Serum proteome of human chronic hepatitis B patients after 78 weeks of antiviral treatment versus baseline

Serum was drawn from people with chronic hepatitis B before starting antiviral therapy and again after 78 weeks of treatment. Antiviral therapy suppresses hepatitis B virus replication, which usually dampens liver inflammation and can let fibrosis regress. Proteins were quantified by label-free data-independent acquisition mass spectrometry, with immunoglobulins filtered out.

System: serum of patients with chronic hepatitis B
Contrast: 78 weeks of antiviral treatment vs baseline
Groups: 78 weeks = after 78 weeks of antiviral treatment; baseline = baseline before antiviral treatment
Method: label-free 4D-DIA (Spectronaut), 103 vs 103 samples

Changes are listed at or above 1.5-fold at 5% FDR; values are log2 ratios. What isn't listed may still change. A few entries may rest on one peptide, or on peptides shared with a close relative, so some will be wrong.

Of 604 proteins tested, 1 was higher and 8 lower in “78 weeks” than in “baseline”.

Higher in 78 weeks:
{"Symbol": "FGL1", "Protein": "Fibrinogen-like protein 1", "Log2 ratio": "+0.6", "Consistent replicates": "29/41"}

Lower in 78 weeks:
{"Symbol": "HPD", "Protein name": "4-hydroxyphenylpyruvate dioxygenase", "Log2 ratio": -1.5, "Consistent replicates": "39/50"}
{"Symbol": "GPT", "Protein name": "Alanine aminotransferase 1", "Log2 ratio": -1.1, "Consistent replicates": "45/56"}
{"Symbol": "ACY1", "Protein name": "Aminoacylase-1", "Log2 ratio": -1.0, "Consistent replicates": "25/35"}
{"Symbol": "DCXR", "Protein name": "L-xylulose reductase", "Log2 ratio": -0.9, "Consistent replicates": "60/73"}
{"Symbol": "ALDOB", "Protein name": "Fructose-bisphosphate aldolase B", "Log2 ratio": -0.9, "Consistent replicates": "77/102"}
{"Symbol": "FAH", "Protein name": "Fumarylacetoacetase", "Log2 ratio": -0.8, "Consistent replicates": "74/95"}
{"Symbol": "CRP", "Protein name": "C-reactive protein", "Log2 ratio": -0.7, "Consistent replicates": "73/100"}
{"Symbol": "GOT1", "Protein name": "Aspartate aminotransferase, cytoplasmic", "Log2 ratio": -0.6, "Consistent replicates": "82/101"}

Most of the proteins that fall are hepatocyte cytoplasmic enzymes that leak into blood when liver cells are injured: alanine aminotransferase 1, cytoplasmic aspartate aminotransferase, aldolase B, fumarylacetoacetase and 4-hydroxyphenylpyruvate dioxygenase. This fits reduced hepatocellular damage under therapy, as does the lower C-reactive protein. There was no untreated comparison group, so changes due to treatment cannot be fully separated from those due to time.